MSMEG_1736 Glycerol-3-phosphate dehydrogenase, Mycolicibacterium smegmatis

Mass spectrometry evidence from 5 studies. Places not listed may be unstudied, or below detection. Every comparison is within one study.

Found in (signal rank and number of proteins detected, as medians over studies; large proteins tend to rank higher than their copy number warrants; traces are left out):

* cultured cells	no. 1100 of 3600 (5 studies, 770 to 1500)

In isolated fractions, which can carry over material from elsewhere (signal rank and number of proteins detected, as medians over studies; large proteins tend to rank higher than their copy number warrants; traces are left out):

* cultured cells, ribosomes	no. 370 of 3100 (1 study)

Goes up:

* heat shock 45 °C for 3 h vs 37 °C, wild type [Mycolicibacterium smegmatis MC2 155 cultures grown in 7H9 medium]: 1.5x (n=3)